**PDF1A Peptide deformylase 1A, chloroplastic, Oryza sativa [B6RGY0]**

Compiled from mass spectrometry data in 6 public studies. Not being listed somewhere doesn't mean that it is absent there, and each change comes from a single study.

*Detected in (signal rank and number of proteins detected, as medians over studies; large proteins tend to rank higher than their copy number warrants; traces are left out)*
  leaf: no. 2000 of 4500 (4 studies, 710 to 2800)
  seedling: no. 2500 of 4200 (1 study)
  shoot: no. 2700 of 4300 (1 study)
  shoot (Oryza sativa with Rhizoctonia solani): no. 2700 of 4300 (1 study)